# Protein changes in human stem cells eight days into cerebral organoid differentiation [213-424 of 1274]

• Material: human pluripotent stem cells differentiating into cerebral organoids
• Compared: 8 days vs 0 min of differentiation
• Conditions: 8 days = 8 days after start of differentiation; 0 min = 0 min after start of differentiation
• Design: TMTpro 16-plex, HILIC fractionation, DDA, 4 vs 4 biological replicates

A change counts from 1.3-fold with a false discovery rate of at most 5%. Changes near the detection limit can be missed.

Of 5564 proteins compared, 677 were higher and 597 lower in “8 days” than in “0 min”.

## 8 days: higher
MSI1 (RNA-binding protein Musashi homolog 1) [O43347]: 2.1×, 4/4 agree, q=0.0003; CENPVL3/CENPVL2/CENPVL1 (Centromere protein V-like protein 3) [A0A0U1RRI6]: 2.1×, 4/4 agree, q=0.001; CRAT (Carnitine O-acetyltransferase) [P43155]: 2.1×, 2/2 agree, q=0.04; SCCPDH (Saccharopine dehydrogenase-like oxidoreductase) [Q8NBX0]: 2.1×, 4/4 agree, q=0.003; IDH2 (Isocitrate dehydrogenase [NADP], mitochondrial) [P48735]: 2.1×, 4/4 agree, q=0.0006; SUN2 (SUN domain-containing protein 2) [Q9UH99]: 2.1×, 4/4 agree, q=0.001; ARSB (Arylsulfatase B) [P15848]: 2.1×, 4/4 agree, q=0.007; RILPL1 (RILP-like protein 1) [Q5EBL4]: 2.1×, 4/4 agree, q=0.0006; CEP128 (Centrosomal protein of 128 kDa) [Q6ZU80]: 2×, 4/4 agree, q=0.002; FKBP7 (Peptidyl-prolyl cis-trans isomerase FKBP7) [Q9Y680]: 2×, 4/4 agree, q=0.004; ANXA2/ANXA2P2 (Annexin A2) [P07355]: 2×, 4/4 agree, q=0.01.
AKT1 (RAC-alpha serine/threonine-protein kinase) [P31749]: 2×, 3/3 agree, q=0.007; GLI3 (Transcriptional activator GLI3) [P10071]: 2×, 3/3 agree, q=0.004; DYNLL2 (Dynein light chain 2, cytoplasmic) [Q96FJ2]: 2×, 4/4 agree, q=0.0006; ZFP91 (E3 ubiquitin-protein ligase ZFP91) [Q96JP5]: 2×, 3/3 agree, q=0.01; SGSH (N-sulphoglucosamine sulphohydrolase) [P51688]: 2×, 4/4 agree, q=0.002; MEST (Mesoderm-specific transcript homolog protein) [Q5EB52]: 2×, 4/4 agree, q=0.002; H1-4 (Histone H1.4) [P10412]: 2×, 4/4 agree, q=0.004; CPS1 (Carbamoyl-phosphate synthase [ammonia], mitochondrial) [P31327]: 2×, 4/4 agree, q=0.002; PHPT1 (14 kDa phosphohistidine phosphatase) [Q9NRX4]: 2×, 4/4 agree, q=0.001; LZIC (Protein LZIC) [Q8WZA0]: 2×, 4/4 agree, q=0.0006; LRRC57 (Leucine-rich repeat-containing protein 57) [Q8N9N7]: 2×, 4/4 agree, q=0.003.
PDCD4 (Programmed cell death protein 4) [Q53EL6]: 2×, 4/4 agree, q=0.001; ABCC4 (ATP-binding cassette sub-family C member 4) [O15439]: 2×, 4/4 agree, q=0.01; NHLRC2 (NHL repeat-containing protein 2) [Q8NBF2]: 2×, 4/4 agree, q=0.0006; USP47 (Ubiquitin carboxyl-terminal hydrolase 47) [Q96K76]: 2×, 4/4 agree, q=0.001; CFL2 (Cofilin-2) [Q9Y281]: 2×, 4/4 agree, q=0.0005; RFX3 (Transcription factor RFX3) [P48380]: 2×, 3/3 agree, q=0.01; BCL7A (B-cell CLL/lymphoma 7 protein family member A) [Q4VC05]: 2×, 3/3 agree, q=0.01; ASRGL1 (Isoaspartyl peptidase/L-asparaginase) [Q7L266]: 2×, 4/4 agree, q=0.001; PTGR1 (Prostaglandin reductase 1) [Q14914]: 1.9×, 4/4 agree, q=0.001; EPHB2 (Ephrin type-B receptor 2) [P29323]: 1.9×, 2/2 agree, q=0.007; POU3F1 (POU domain, class 3, transcription factor 1) [Q03052]: 1.9×, 4/4 agree, q=0.003.
NEO1 (Neogenin) [Q92859]: 1.9×, 4/4 agree, q=0.0006; WASF3 (Actin-binding protein WASF3) [Q9UPY6]: 1.9×, 2/2 agree, q=0.009; DAP (Death-associated protein 1) [P51397]: 1.9×, 3/3 agree, q=0.004; CRELD1 (Protein disulfide isomerase CRELD1) [Q96HD1]: 1.9×, 4/4 agree, q=0.002; RAB8B (Ras-related protein Rab-8B) [Q92930]: 1.9×, 4/4 agree, q=0.0006; SEPTIN11 (Septin-11) [Q9NVA2]: 1.9×, 4/4 agree, q=0.0006; CPXM1 (Probable carboxypeptidase X1) [Q96SM3]: 1.9×, 2/2 agree, q=0.03; PHF6 (PHD finger protein 6) [Q8IWS0]: 1.9×, 4/4 agree, q=0.001; C9orf40 (Uncharacterized protein C9orf40) [Q8IXQ3]: 1.9×, 3/3 agree, q=0.02; AGRN (Agrin) [O00468]: 1.9×, 4/4 agree, q=0.001; IGFBP2 (Insulin-like growth factor-binding protein 2) [P18065]: 1.9×, 4/4 agree, q=0.003.
CLGN (Calmegin) [O14967]: 1.9×, 4/4 agree, q=0.003; CBFB (Core-binding factor subunit beta) [Q13951]: 1.9×, 4/4 agree, q=0.0009; P4HA1 (Prolyl 4-hydroxylase subunit alpha-1) [P13674]: 1.9×, 4/4 agree, q=0.005; LDHA (L-lactate dehydrogenase A chain) [P00338]: 1.9×, 4/4 agree, q=0.006; CA2 (Carbonic anhydrase 2) [P00918]: 1.9×, 4/4 agree, q=0.005; GSTA4 (Glutathione S-transferase A4) [O15217]: 1.9×, 4/4 agree, q=0.0006; ASAP2 (Arf-GAP with SH3 domain, ANK repeat and PH domain-containing protein 2) [O43150]: 1.9×, 3/3 agree, q=0.04; CRAMP1 (Protein cramped-like) [Q96RY5]: 1.9×, 2/2 agree, q=0.03; SLC39A10 (Zinc transporter ZIP10) [Q9ULF5]: 1.9×, 4/4 agree, q=0.0006; C11orf54 (Ester hydrolase C11orf54) [Q9H0W9]: 1.8×, 4/4 agree, q=0.0008; CTBP1 (C-terminal-binding protein 1) [Q13363]: 1.8×, 4/4 agree, q=0.0006.
NIT2 (Omega-amidase NIT2) [Q9NQR4]: 1.8×, 4/4 agree, q=0.0006; TRIM36 (E3 ubiquitin-protein ligase TRIM36) [Q9NQ86]: 1.8×, 4/4 agree, q=0.003; BMI1 (Polycomb complex protein BMI-1) [P35226]: 1.8×, 4/4 agree, q=0.0009; CRIP2 (Cysteine-rich protein 2) [P52943]: 1.8×, 3/3 agree, q=0.002; GDI1 (Rab GDP dissociation inhibitor alpha) [P31150]: 1.8×, 4/4 agree, q=0.005; H2BC21/H2BC3/H2BC17/… (Histone H2B type 2-E) [Q16778]: 1.8×, 4/4 agree, q=0.001; MYEF2 (Myelin expression factor 2) [Q9P2K5]: 1.8×, 4/4 agree, q=0.001; CDK6 (Cyclin-dependent kinase 6) [Q00534]: 1.8×, 4/4 agree, q=0.002; PPP1R18 (Phostensin) [Q6NYC8]: 1.8×, 4/4 agree, q=0.002; NAV1 (Neuron navigator 1) [Q8NEY1]: 1.8×, 4/4 agree, q=0.0005; MAP2K6 (Dual specificity mitogen-activated protein kinase kinase 6) [P52564]: 1.8×, 4/4 agree, q=0.001.
SNX18 (Sorting nexin-18) [Q96RF0]: 1.8×, 4/4 agree, q=0.003; KHDRBS2 (KH domain-containing, RNA-binding, signal transduction-associated protein 2) [Q5VWX1]: 1.8×, 2/2 agree, q=0.02; H2AC21 (Histone H2A type 2-B) [Q8IUE6]: 1.8×, 4/4 agree, q=0.0009; ZNF148 (Zinc finger protein 148) [Q9UQR1]: 1.8×, 3/3 agree, q=0.004; CHMP3 (Charged multivesicular body protein 3) [Q9Y3E7]: 1.8×, 3/3 agree, q=0.002; MARCKS (Myristoylated alanine-rich C-kinase substrate) [P29966]: 1.8×, 4/4 agree, q=0.003; RTL8C/RTL8A/RTL8B (Retrotransposon Gag-like protein 8C) [A6ZKI3]: 1.8×, 4/4 agree, q=0.001; PPP4R1 (Serine/threonine-protein phosphatase 4 regulatory subunit 1) [Q8TF05]: 1.8×, 3/3 agree, q=0.05; ARHGEF12 (Rho guanine nucleotide exchange factor 12) [Q9NZN5]: 1.8×, 4/4 agree, q=0.0008; PCDHGA2/PCDHGA9/PCDHGC5/… (Protocadherin gamma-A2) [Q9Y5H1]: 1.8×, 3/3 agree, q=0.008; ACP2 (Lysosomal acid phosphatase) [P11117]: 1.8×, 4/4 agree, q=0.002.
ZFPL1 (Zinc finger protein-like 1) [O95159]: 1.8×, 4/4 agree, q=0.05; RCN1 (Reticulocalbin-1) [Q15293]: 1.8×, 4/4 agree, q=0.0006; GPC1 (Glypican-1) [P35052]: 1.8×, 3/3 agree, q=0.004; SYNE2 (Nesprin-2) [Q8WXH0]: 1.8×, 4/4 agree, q=0.0004; JAM3 (Junctional adhesion molecule C) [Q9BX67]: 1.8×, 4/4 agree, q=0.001; TUBB2B (Tubulin beta-2B chain) [Q9BVA1]: 1.8×, 4/4 agree, q=0.002; LZTFL1 (Leucine zipper transcription factor-like protein 1) [Q9NQ48]: 1.8×, 4/4 agree, q=0.002; TMEM38B (Trimeric intracellular cation channel type B) [Q9NVV0]: 1.8×, 4/4 agree, q=0.008; SPART (Spartin) [Q8N0X7]: 1.8×, 4/4 agree, q=0.0007; MRTFB (Myocardin-related transcription factor B) [Q9ULH7]: 1.8×, 4/4 agree, q=0.002; H2BC5/H2BC15/H2BC9/… (Histone H2B type 1-D) [P58876]: 1.8×, 4/4 agree, q=0.003.
EPB41L5 (Band 4.1-like protein 5) [Q9HCM4]: 1.8×, 4/4 agree, q=0.005; SPATA13 (Spermatogenesis-associated protein 13) [Q96N96]: 1.7×, 3/3 agree, q=0.04; FHL1 (Four and a half LIM domains protein 1) [Q13642]: 1.7×, 4/4 agree, q=0.001; CCDC50 (Coiled-coil domain-containing protein 50) [Q8IVM0]: 1.7×, 4/4 agree, q=0.001; ITGA7 (Integrin alpha-7) [Q13683]: 1.7×, 2/2 agree, q=0.01; FARP1 (FERM, ARHGEF and pleckstrin domain-containing protein 1) [Q9Y4F1]: 1.7×, 4/4 agree, q=0.0006; HDAC6 (Protein deacetylase HDAC6) [Q9UBN7]: 1.7×, 4/4 agree, q=0.008; CMTM3 (CKLF-like MARVEL transmembrane domain-containing protein 3) [Q96MX0]: 1.7×, 4/4 agree, q=0.04; UGDH (UDP-glucose 6-dehydrogenase) [O60701]: 1.7×, 4/4 agree, q=0.0003; LMNB1 (Lamin-B1) [P20700]: 1.7×, 4/4 agree, q=0.0005; GNS (N-acetylglucosamine-6-sulfatase) [P15586]: 1.7×, 4/4 agree, q=0.003.
SLC39A6 (Zinc transporter ZIP6) [Q13433]: 1.7×, 2/2 agree, q=0.03; ARL6IP5 (PRA1 family protein 3) [O75915]: 1.7×, 4/4 agree, q=0.004; PDLIM5 (PDZ and LIM domain protein 5) [Q96HC4]: 1.7×, 4/4 agree, q=0.001; CEP41 (Centrosomal protein of 41 kDa) [Q9BYV8]: 1.7×, 4/4 agree, q=0.007; CRABP2 (Cellular retinoic acid-binding protein 2) [P29373]: 1.7×, 4/4 agree, q=0.0008; NNT (NAD(P) transhydrogenase, mitochondrial) [Q13423]: 1.7×, 4/4 agree, q=0.007; CRMP1 (Dihydropyrimidinase-related protein 1) [Q14194]: 1.7×, 4/4 agree, q=0.002.

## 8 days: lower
SC5D (Lathosterol oxidase) [O75845]: 1.9×, 4/4 agree, q=0.004; POU5F1 (POU domain, class 5, transcription factor 1) [Q01860]: 1.9×, 4/4 agree, q=0.01; SYN1 (Synapsin-1) [P17600]: 1.9×, 4/4 agree, q=0.03; ROR1 (Inactive tyrosine-protein kinase transmembrane receptor ROR1) [Q01973]: 1.9×, 4/4 agree, q=0.004; OPLAH (5-oxoprolinase) [O14841]: 1.9×, 4/4 agree, q=0.009; LLGL2 (LLGL scribble cell polarity complex component 2) [Q6P1M3]: 1.9×, 4/4 agree, q=0.002; SAMHD1 (Deoxynucleoside triphosphate triphosphohydrolase SAMHD1) [Q9Y3Z3]: 1.9×, 4/4 agree, q=0.0005; SLC29A1 (Equilibrative nucleoside transporter 1) [Q99808]: 1.9×, 4/4 agree, q=0.03; VASP (Vasodilator-stimulated phosphoprotein) [P50552]: 1.8×, 4/4 agree, q=0.01.
DHCR24 (Delta(24)-sterol reductase) [Q15392]: 1.8×, 4/4 agree, q=0.001; RAB34 (Ras-related protein Rab-34) [Q9BZG1]: 1.8×, 4/4 agree, q=0.0005; CD2AP (CD2-associated protein) [Q9Y5K6]: 1.8×, 4/4 agree, q=0.0004; DDX25 (ATP-dependent RNA helicase DDX25) [Q9UHL0]: 1.8×, 2/2 agree, q=0.04; BAIAP2L1 (BAR/IMD domain-containing adapter protein 2-like 1) [Q9UHR4]: 1.8×, 4/4 agree, q=0.001; SMTNL2 (Smoothelin-like protein 2) [Q2TAL5]: 1.8×, 2/2 agree, q=0.02; PPP1R1B (Protein phosphatase 1 regulatory subunit 1B) [Q9UD71]: 1.8×, 4/4 agree, q=0.009; BEND3 (BEN domain-containing protein 3) [Q5T5X7]: 1.8×, 4/4 agree, q=0.0005; ERBB2 (Receptor tyrosine-protein kinase erbB-2) [P04626]: 1.8×, 4/4 agree, q=0.001.
IKBKE (Inhibitor of nuclear factor kappa-B kinase subunit epsilon) [Q14164]: 1.8×, 4/4 agree, q=0.008; CEBPZ (CCAAT/enhancer-binding protein zeta) [Q03701]: 1.8×, 4/4 agree, q=0.0006; CCDC6 (Coiled-coil domain-containing protein 6) [Q16204]: 1.8×, 4/4 agree, q=0.0004; VIL1 (Villin-1) [B4DV78]: 1.8×, 4/4 agree, q=0.001; TTF2 (Transcription termination factor 2) [Q9UNY4]: 1.8×, 4/4 agree, q=0.001; PDIA5 (Protein disulfide-isomerase A5) [Q14554]: 1.8×, 4/4 agree, q=0.002; SEMA6A (Semaphorin-6A) [Q9H2E6]: 1.8×, 4/4 agree, q=0.002; CTSC (Dipeptidyl peptidase 1) [P53634]: 1.8×, 4/4 agree, q=0.001; PCDH11X (Protocadherin-11 X-linked) [Q9BZA7]: 1.8×, 4/4 agree, q=0.004.
PDLIM1 (PDZ and LIM domain protein 1) [O00151]: 1.8×, 4/4 agree, q=0.0008; CTSV (Cathepsin L2) [O60911]: 1.8×, 4/4 agree, q=0.01; LRIG1 (Leucine-rich repeats and immunoglobulin-like domains protein 1) [Q96JA1]: 1.8×, 4/4 agree, q=0.005; MTCL1 (Microtubule cross-linking factor 1) [Q9Y4B5]: 1.8×, 4/4 agree, q=0.0005; DPPA4 (Developmental pluripotency-associated protein 4) [Q7L190]: 1.8×, 4/4 agree, q=0.0006; APRT (Adenine phosphoribosyltransferase) [P07741]: 1.8×, 4/4 agree, q=0.0007; KPNA2 (Importin subunit alpha-1) [P52292]: 1.8×, 4/4 agree, q=0.001; DDX21 (Nucleolar RNA helicase 2) [Q9NR30]: 1.8×, 4/4 agree, q=0.0006; SPINT1 (Kunitz-type protease inhibitor 1) [O43278]: 1.8×, 3/3 agree, q=0.01.
TIMM8B (Mitochondrial import inner membrane translocase subunit Tim8 B) [Q9Y5J9]: 1.8×, 4/4 agree, q=0.009; LAMP1 (Lysosome-associated membrane glycoprotein 1) [P11279]: 1.8×, 4/4 agree, q=0.006; HID1 (Protein HID1) [Q8IV36]: 1.8×, 2/2 agree, q=0.008; PLCB3 (1-phosphatidylinositol 4,5-bisphosphate phosphodiesterase beta-3) [Q01970]: 1.8×, 4/4 agree, q=0.0005; NIN (Ninein) [Q8N4C6]: 1.8×, 4/4 agree, q=0.001; MYO1E (Unconventional myosin-Ie) [Q12965]: 1.8×, 4/4 agree, q=0.002; PACSIN3 (Protein kinase C and casein kinase substrate in neurons protein 3) [Q9UKS6]: 1.8×, 4/4 agree, q=0.01; MAP7 (Ensconsin) [Q14244]: 1.8×, 4/4 agree, q=0.001; UNKL (Putative E3 ubiquitin-protein ligase UNKL) [Q9H9P5]: 1.7×, 2/2 agree, q=0.03.
QSER1 (Glutamine and serine-rich protein 1) [Q2KHR3]: 1.7×, 4/4 agree, q=0.0009; RRP15 (RRP15-like protein) [Q9Y3B9]: 1.7×, 4/4 agree, q=0.001; PLK1 (Serine/threonine-protein kinase PLK1) [P53350]: 1.7×, 4/4 agree, q=0.001; BCOR (BCL-6 corepressor) [Q6W2J9]: 1.7×, 4/4 agree, q=0.008; AASS (Alpha-aminoadipic semialdehyde synthase, mitochondrial) [Q9UDR5]: 1.7×, 4/4 agree, q=0.0008; ARHGEF16 (Rho guanine nucleotide exchange factor 16) [Q5VV41]: 1.7×, 4/4 agree, q=0.001; BSG (Basigin) [P35613]: 1.7×, 4/4 agree, q=0.0006; OAT (Ornithine aminotransferase, mitochondrial) [P04181]: 1.7×, 4/4 agree, q=0.0006; COA7 (Cytochrome c oxidase assembly factor 7) [Q96BR5]: 1.7×, 4/4 agree, q=0.002.
HMMR (Hyaluronan mediated motility receptor) [O75330]: 1.7×, 4/4 agree, q=0.0005; CCNB1 (G2/mitotic-specific cyclin-B1) [P14635]: 1.7×, 4/4 agree, q=0.002; FGFR1 (Fibroblast growth factor receptor 1) [P11362]: 1.7×, 4/4 agree, q=0.001; AURKA (Aurora kinase A) [O14965]: 1.7×, 4/4 agree, q=0.0006; DEF6 (Differentially expressed in FDCP 6 homolog) [Q9H4E7]: 1.7×, 4/4 agree, q=0.004; ARHGEF9 (Rho guanine nucleotide exchange factor 9) [O43307]: 1.7×, 2/2 agree, q=0.03; ATRAID (All-trans retinoic acid-induced differentiation factor) [Q6UW56]: 1.7×, 4/4 agree, q=0.001; GLIPR2 (Golgi-associated plant pathogenesis-related protein 1) [Q9H4G4]: 1.7×, 4/4 agree, q=0.006; SPRYD4 (SPRY domain-containing protein 4) [Q8WW59]: 1.7×, 4/4 agree, q=0.0006.
OPCML (Opioid-binding protein/cell adhesion molecule) [Q14982]: 1.7×, 4/4 agree, q=0.05; ZNF738 (Zinc finger protein 738) [Q8NE65]: 1.7×, 4/4 agree, q=0.0009; BUB1 (Mitotic checkpoint serine/threonine-protein kinase BUB1) [O43683]: 1.7×, 4/4 agree, q=0.001; FAM83D (Protein FAM83D) [Q9H4H8]: 1.7×, 2/2 agree, q=0.03; VCL (Vinculin) [P18206]: 1.7×, 4/4 agree, q=0.0003; TK1 (Thymidine kinase, cytosolic) [P04183]: 1.7×, 4/4 agree, q=0.001; MYO1D (Unconventional myosin-Id) [O94832]: 1.7×, 4/4 agree, q=0.004; GTSE1 (G2 and S phase-expressed protein 1) [Q9NYZ3]: 1.7×, 2/2 agree, q=0.03; SERPING1 (Plasma protease C1 inhibitor) [P05155]: 1.7×, 3/3 agree, q=0.007.
TPRG1L (Tumor protein p63-regulated gene 1-like protein) [Q5T0D9]: 1.7×, 3/3 agree, q=0.002; DLGAP5 (Disks large-associated protein 5) [Q15398]: 1.7×, 4/4 agree, q=0.0006; NLRP2 (NACHT, LRR and PYD domains-containing protein 2) [Q9NX02]: 1.7×, 4/4 agree, q=0.0007; HSPB1 (Heat shock protein beta-1) [P04792]: 1.7×, 4/4 agree, q=0.002; SH3BP4 (SH3 domain-binding protein 4) [Q9P0V3]: 1.7×, 4/4 agree, q=0.001; LGALS3BP (Galectin-3-binding protein) [Q08380]: 1.7×, 4/4 agree, q=0.002; ITPR3 (Inositol 1,4,5-trisphosphate-gated calcium channel ITPR3) [Q14573]: 1.7×, 2/2 agree, q=0.03; EPHX1 (Epoxide hydrolase 1) [P07099]: 1.7×, 4/4 agree, q=0.007; RSL24D1 (Probable ribosome biogenesis protein RLP24) [Q9UHA3]: 1.7×, 4/4 agree, q=0.0009.
SFRP1 (Secreted frizzled-related protein 1) [Q8N474]: 1.7×, 4/4 agree, q=0.01; MTA3 (Metastasis-associated protein MTA3) [Q9BTC8]: 1.7×, 4/4 agree, q=0.01; CHMP2B (Charged multivesicular body protein 2b) [Q9UQN3]: 1.7×, 4/4 agree, q=0.0008; KCNN2 (Small conductance calcium-activated potassium channel protein 2) [Q9H2S1]: 1.6×, 2/2 agree, q=0.02; MYSM1 (Deubiquitinase MYSM1) [Q5VVJ2]: 1.6×, 2/2 agree, q=0.03; BST2 (Bone marrow stromal antigen 2) [Q10589]: 1.6×, 4/4 agree, q=0.03; DBI (Acyl-CoA-binding protein) [P07108]: 1.6×, 4/4 agree, q=0.03; KIF18B (Kinesin-like protein KIF18B) [Q86Y91]: 1.6×, 3/3 agree, q=0.02; ARMCX2 (Armadillo repeat-containing X-linked protein 2) [Q7L311]: 1.6×, 4/4 agree, q=0.001.
THY1 (Thy-1 membrane glycoprotein) [P04216]: 1.6×, 4/4 agree, q=0.003; TRIM71 (E3 ubiquitin-protein ligase TRIM71) [Q2Q1W2]: 1.6×, 4/4 agree, q=0.001; FAR1 (Fatty acyl-CoA reductase 1) [Q8WVX9]: 1.6×, 4/4 agree, q=0.002; GPATCH4 (G patch domain-containing protein 4) [Q5T3I0]: 1.6×, 4/4 agree, q=0.002; TMX2 (Thioredoxin-related transmembrane protein 2) [Q9Y320]: 1.6×, 4/4 agree, q=0.002; DSG2 (Desmoglein-2) [Q14126]: 1.6×, 4/4 agree, q=0.0008; EZR (Ezrin) [P15311]: 1.6×, 4/4 agree, q=0.0005; SLC1A5 (Neutral amino acid transporter B(0)) [Q15758]: 1.6×, 4/4 agree, q=0.04; GRSF1 (G-rich sequence factor 1) [Q12849]: 1.6×, 4/4 agree, q=0.0008.
WBP2 (WW domain-binding protein 2) [Q969T9]: 1.6×, 4/4 agree, q=0.008; TSR1 (Pre-rRNA-processing protein TSR1 homolog) [Q2NL82]: 1.6×, 4/4 agree, q=0.0009; MIS18BP1 (Mis18-binding protein 1) [Q6P0N0]: 1.6×, 3/3 agree, q=0.03; SQSTM1 (Sequestosome-1) [Q13501]: 1.6×, 4/4 agree, q=0.02; UCHL1 (Ubiquitin carboxyl-terminal hydrolase isozyme L1) [P09936]: 1.6×, 4/4 agree, q=0.0006; RIF1 (Telomere-associated protein RIF1) [Q5UIP0]: 1.6×, 4/4 agree, q=0.0008; PIMREG (Protein PIMREG) [Q9BSJ6]: 1.6×, 2/2 agree, q=0.03.